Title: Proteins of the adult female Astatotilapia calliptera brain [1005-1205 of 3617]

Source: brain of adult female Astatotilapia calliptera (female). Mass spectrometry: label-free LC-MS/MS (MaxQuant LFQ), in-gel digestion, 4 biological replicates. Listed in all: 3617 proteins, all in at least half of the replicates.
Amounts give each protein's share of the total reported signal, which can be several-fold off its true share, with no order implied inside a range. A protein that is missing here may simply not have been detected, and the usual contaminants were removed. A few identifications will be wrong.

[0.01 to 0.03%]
acad8 – acyl-CoA dehydrogenase family
acadm – acyl-CoA dehydrogenase medium ch
acot9.2 – acyl-CoA thioesterase 9
actr10 – actin related protein 10
adam22 – ADAM metallopeptidase domain
aifm2 – apoptosis inducing factor mito
aimp1a – aminoacyl tRNA synthetase comp
aldh1l2 – aldehyde dehydrogenase 1 fami
ampd2a – AMP deaminase 2-like
ampd2b – AMP deaminase 2-like
amph – amphiphysin
ank1b – ankyrin-1-like
anp32a – acidic (leucine-rich) nuclear p
ap3m2 – adaptor related protein complex
apeh – acylamino-acid-releasing enzym
apex1 – apurinic/apyrimidinic endodeoxyr
arcn1b – archain 1
arl3b – ADP-ribosylation factor-like pro
atg7 – autophagy related 7
atp2b2 – ATPase plasma membrane Ca2+ t
atp5mea – ATP synthase membrane subunit
btbd17b – BTB/POZ domain-containing pro
c1qbp – complement C1q binding protein
cadm1a – cell adhesion molecule 1-like
camkvb – CaM kinase-like vesicle-associ
cd81a – CD81 antigen-like
clip2 – CAP-Gly domain containing lin
cntn2 – contactin 2
cntnap2b – contactin-associated protei
cops2 – COP9 signalosome subunit 2
cops3 – COP9 signalosome subunit 3
coro1ca – coronin 1C
crk – adapter molecule crk-like
cryl1 – crystallin lambda 1
csnk2a1 – casein kinase II subunit alp
ddost – dolichyl-diphosphooligosaccha
dlst – dihydrolipoyllysine-residue suc
DPP10 – dipeptidyl peptidase like 10
eftud2 – elongation factor Tu GTP bindin
eif3s6ip – eukaryotic translation initia
eif4a2 – eukaryotic translation initia
eif4a3 – eukaryotic translation initiation
eif4bb – eukaryotic translation initia
EIF5AL1 – eukaryotic translation initi
ENSACLP00000002780.1 – glutaminase kidney isoform, mitochondrial-like
ENSACLP00000005527.1 – spectrin beta chain, non-erythrocytic 4-like
ENSACLP00000010167.1 – peptidyl-prolyl cis-trans isomerase FKBP1A-like
ENSACLP00000010226.1
ENSACLP00000010279.1 – alpha-synuclein-like
ENSACLP00000015656.1
ENSACLP00000015810.1 – brevican core protein-like
ENSACLP00000016382.1 – ependymin-like
ENSACLP00000016790.1 – ras-related protein Rap-1b
ENSACLP00000016940.1 – cathepsin D-like
ENSACLP00000022449.1 – ubiquitin conjugating enzyme E2 M
ENSACLP00000022824.1 – thiosulfate:glutathione sulfurtransferase-like
ENSACLP00000023805.1 – acid phosphatase 1
ENSACLP00000027166.1 – radixin
ENSACLP00000027380.1 – lipocalin-like
ENSACLP00000029308.1 – guanine nucleotide-binding protein G(q) subunit
ENSACLP00000029399.1 – ras-related protein Rap-1A
ENSACLP00000029444.1
ENSACLP00000031861.1 – ciliary rootlet coiled-coil, rootletin
ENSACLP00000032280.1 – N-acylethanolamine acid amidase
ENSACLP00000032606.1 – hydroxyacyl-CoA dehydrogenase
ENSACLP00000034793.1 – ubiquitin-conjugating enzyme E2 L3-like
epb41l3b – erythrocyte membrane prote
epdr1 – mammalian ependymin-related pro
ezrb – ezrin
fam171a2b – family with sequence similar
fga – fibrinogen alpha chain
fgb – fibrinogen beta chain
flot1b – flotillin-1-like
fth1b – ferritin, heavy subunit-like
gabrb2a – gamma-aminobutyric acid recep
gap43 – neuromodulin-like
gapdh – glyceraldehyde-3-phosphate deh
gbe1a – 1,4-alpha-glucan branching enzy
gdap1 – ganglioside induced differenti
get3 – guided entry of tail-anchored prot
gmpr2 – GMP reductase 1-like
gng12a – guanine nucleotide-binding p
gps1 – G protein pathway suppressor 1
gpx4b – glutathione peroxidase 4b
gsk3ba – glycogen synthase kinase 3 b
gss – glutathione synthetase
gsto2 – glutathione S-transferase omeg
hepacama – hepatic and glial cell adhe
hexdc – hexosaminidase D
hip1 – huntingtin interacting protein
hmgn6 – high mobility group nucleosome
hnrnpaba – heterogeneous nuclear ribon
hnrpkl – heterogeneous nuclear ribonuc
hrasb – HRas proto-oncogene, GTPase
hspa8b – heat shock protein family A
ilf2 – interleukin enhancer binding f
itgav – integrin subunit alpha V
kcnc3b – potassium voltage-gated chann
lgi1a – leucine-rich glioma-inactivat
mapre1b – microtubule associated protein
mgst3a – microsomal glutathione S-tra
micos13 – mitochondrial contact site a
mpp2b – MAGUK p55 subfamily member 2-li
mrps36 – mitochondrial ribosomal prote
mtx2 – metaxin 2
myh9b – myosin, heavy chain 9b, non-mu
mylpfa – myosin regulatory light chain 2,
MYO1D – myosin ID
ndufa5 – NADH:ubiquinone oxidoreductas
ndufb11 – NADH:ubiquinone oxidoreduct
ndufb4 – NADH:ubiquinone oxidoreductase
ndufs8a – NADH dehydrogenase
nhlrc2 – NHL repeat containing 2
nrxn3a – neurexin 3a
pacs2 – phosphofurin acidic cluster so
pacsin2 – protein kinase C and casein
pdia6 – protein disulfide isomerase fa
PFKP – phosphofructokinase, platelet b
pfn1 – profilin-1-like
phgdh – phosphoglycerate dehydrogenas
phyhipla – phytanoyl-CoA 2-hydroxylas
pitpnb – phosphatidylinositol transfer
prpf8 – pre-mRNA processing factor 8
psmd11a – 26S proteasome non-ATPase re
psmd5 – proteasome 26S subunit, non-ATP
pygl – glycogen phosphorylase L
rab14l – ras-related protein Rab-14
ranbp1 – RAN binding protein 1
rbm4.3 – RNA-binding protein 4B-like
ric8b – RIC8 guanine nucleotide exchan
rpia – ribose 5-phosphate isomerase A
rpl9 – ribosomal protein L9
rpn2 – ribophorin II
rps13 – ribosomal protein S13
rps4x – ribosomal protein S4 X-linked
rpz5 – uncharacterized LOC113032047
ruvbl1 – RuvB like AAA ATPase 1
RYR2 – ryanodine receptor 2
scai – suppressor of cancer cell invasio
sdhc – succinate dehydrogenase complex s
sec31b – protein transport protein Sec3
sept2 – septin-2
serbp1b – plasminogen activator inhibi
sfpq – splicing factor proline and glut
sh3bgrl3 – SH3 domain-binding glutamic
si:ch211-132g1.7 – prostaglandin F2 re
si:dkey-145c18.3 – nicotinamide phosp
slc25a20 – solute carrier family 25 mem
slc25a46 – solute carrier family 25 mem
snrnp200 – small nuclear ribonucleopr
snrpd3l – small nuclear ribonucleoprote
snx12 – sorting nexin 12
snx6 – sorting nexin 6
stx12 – syntaxin 12
stx4 – syntaxin-4-like
stxbp5a – syntaxin binding protein 5
stxbp5b – syntaxin-binding protein 5-
stxbp5l – syntaxin binding protein 5
sugt1 – SGT1 homolog, MIS12 kinetochor
syt7a – synaptotagmin VIIa
tagln – transgelin
TAGLN3 – transgelin 3
tbca – tubulin folding cofactor A
tln2b – talin 2b
tmem163a – transmembrane protein 163-l
tmx1 – thioredoxin related transmembra
tspan7b – tetraspanin 7
ttyh1 – tweety family member 1
txnl1 – thioredoxin like 1
ubxn1 – UBX domain protein 1
uso1 – USO1 vesicle transport factor
vapal – VAMP associated protein A
vclb – vinculin
zgc:109889 – wiskott-Aldrich syndrome p
zgc:154046 – carnitine O-acetyltransf
zgc:92912
zmpste24 – zinc metallopeptidase STE2

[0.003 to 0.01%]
adprh – ADP-ribosylarginine hydrolase
arrb1 – beta-arrestin-1
ciapin1 – cytokine induced apoptosis inh
crkl – CRK like proto-oncogene, adapto
dctn1a – dynactin subunit 1-like
denr – density-regulated protein
dynlrb1 – dynein, light chain, roadblock-ty
eif5 – eukaryotic translation initiatio
eloca – elongin C
enpp6 – ectonucleotide pyrophosphatase/p
eps15l1a – epidermal growth factor recep
fam49al – protein FAM49A-like
gad1a – glutamate decarboxylase 1
gstk4 – glutathione S-transferase kap
kras – KRAS proto-oncogene, GTPase
krt8 – keratin, type II cytoskeletal 8
map2k1 – mitogen-activated protein kin
nap1l1 – nucleosome assembly protein 1-
prdx4 – peroxiredoxin-4-like
ptprn2 – protein tyrosine phosphatase
purab – transcriptional activator prote
RIDA – reactive intermediate imine dea
snrpb – small nuclear ribonucleoprotein p
wdfy1 – WD repeat and FYVE domain con